Psmb4 Proteasome subunit beta type-4, Rattus norvegicus

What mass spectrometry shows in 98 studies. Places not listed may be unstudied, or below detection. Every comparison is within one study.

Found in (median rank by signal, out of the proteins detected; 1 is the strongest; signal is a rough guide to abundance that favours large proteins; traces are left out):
• primitive heart tube — #350 of 7100 (1 study)
• heart primordium — #360 of 7200 (1 study)
• cultured neuronal cells — #350 of 6300 (1 study)
• spermatocytes — #300 of 4300 (1 study)
• spermatids — #300 of 4200 (1 study)
• thymus — #300 of 3800 (1 study)
• Sertoli cells — #340 of 4400 (1 study)
• NR8383 cells — #500 of 6000 (1 study)
• PC12 cells — #410 of 3600 (3 studies, 400 to 630)
• bone marrow mesenchymal stromal cells — #590 of 7300 (1 study)
• cerebral cortex — #460 of 3900 (1 study)
• INS-1E cells — #610 of 6300 (2 studies, 430 to 790)
• lung — #570 of 5100 (3 studies, 390 to 670)
• testis — #460 of 3000 (4 studies, 350 to 680)
• oligodendrocyte precursor cells — #590 of 3400 (1 study)
• spleen — #550 of 2600 (1 study)
• right atrium — #820 of 5700 (1 study)
• skeletal muscle — #600 of 2600 (2 studies, 560 to 640)
• left atrium — #900 of 5600 (1 study)
• kidney tubules — #950 of 5900 (1 study)
• right ventricle — #910 of 5300 (1 study)
• left ventricle — #930 of 5400 (1 study)
• atrial cardiomyocytes — #890 of 4400 (1 study)
• kidney — #860 of 4000 (6 studies, 710 to 1200)
• glomerulus — #1100 of 6200 (1 study)
• nucleus accumbens — #1100 of 5900 (2 studies, 830 to 1400)
• C6 cells — #530 of 1300 (1 study)
• ovary — #730 of 2400 (1 study)
• RCS cells — #860 of 3400 (1 study)
• spinal cord — #1100 of 5500 (4 studies, 400 to 2800)
• heart ventricle — #700 of 2100 (1 study)
• cerebrospinal fluid — #480 of 990 (1 study)
• blood — #570 of 1400 (1 study)
• INS-1 832/13 cells — #880 of 3200 (1 study)
• cardiomyocytes — #920 of 3500 (4 studies, 510 to 1400)
• medial amygdala — #1100 of 4500 (1 study)
• liver — #930 of 3300 (12 studies, middle half 690 to 1200)
• heart left ventricle — #940 of 3300 (4 studies, 720 to 1100)
• cerebellum molecular layer — #1200 of 5100 (1 study)
• cortical neurons — #970 of 3300 (2 studies, 220 to 1700)
• tibialis anterior muscle — #430 of 640 (1 study)
• liver microtissues — #530 of 880 (1 study)
• trigeminal ganglion — #1200 of 4800 (1 study)
• brain — #970 of 2800 (7 studies, 780 to 2200)
• hippocampus — #1200 of 4200 (10 studies, middle half 1000 to 1400)
• astrocytes — #1100 of 3700 (1 study)
• cardiac fibroblasts — #990 of 2800 (1 study)
• neurointermediate lobe of pituitary — #1600 of 7400 (2 studies, 1300 to 1900)
• spinal dorsal horn — #800 of 1700 (1 study)
• cochlea — #870 of 2000 (1 study)
• heart — #940 of 2100 (9 studies, middle half 900 to 1200)
• cerebellar white matter — #1500 of 4900 (1 study)
• submandibular gland — #1400 of 4700 (1 study)
• muscle — #800 of 1400 (1 study)
• neocortex — #1200 of 3300 (1 study)
• colon — #910 of 1800 (1 study)
• frontal cortex — #1600 of 5800 (2 studies, 840 to 2500)
• R28 cells — #1400 of 4200 (1 study)
• primary hepatocytes — #1000 of 2200 (1 study)
• cardiomyocyte-neuron co-culture — #1200 of 2500 (1 study)
• lateral septum — #1600 of 3800 (1 study)
• visual cortex — #1200 of 1900 (1 study)
• INS-1 cells — #2100 of 5000 (1 study)
• medial prefrontal cortex — #2300 of 4500 (1 study)

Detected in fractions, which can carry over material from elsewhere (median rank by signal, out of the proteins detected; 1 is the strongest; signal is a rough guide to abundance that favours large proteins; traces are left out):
• brain, synaptic vesicles — #130 of 3200 (1 study)
• INS-1E cells, cytoplasm — #290 of 6800 (1 study)
• liver, microsomes — #270 of 5400 (1 study)
• neonatal ventricular myocytes, culture medium — #150 of 620 (1 study)
• cultured neuronal cells, culture medium — #490 of 2900 (1 study)
• hippocampus, synaptoneurosomes — #890 of 3800 (1 study)
• INS-1E cells, membranes — #1700 of 9300 (1 study)
• L6 myoblasts, membranes — #1500 of 6200 (1 study)

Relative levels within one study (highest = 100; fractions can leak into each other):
• testis 100, liver 67, spleen 66, skeletal muscle 55, down to heart 32
• fractions of INS-1E cells: cytoplasm 100, whole 45, membranes 10, nucleus 4

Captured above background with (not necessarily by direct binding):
• PDE3A1-mCherry pull-down vs mCherry alone — RFP-Trap pull-downs from neonatal rat ventricular myocytes — quantified only in PDE3A1 bait (n=3)

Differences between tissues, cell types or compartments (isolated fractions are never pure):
• cytoplasm vs total lysate — Rattus norvegicus INS-1E cells — 1.5-fold higher (n=3)
• membrane fraction vs total lysate — Rattus norvegicus INS-1E cells — 5.6-fold lower (n=3)
• nucleus vs total lysate — Rattus norvegicus INS-1E cells — 11-fold lower (n=3)
• skeletal muscle vs liver, both fresh frozen — Rattus norvegicus — 2.3-fold lower (n=4)
• testis vs kidney — Rattus norvegicus — 1.7-fold higher (n=4)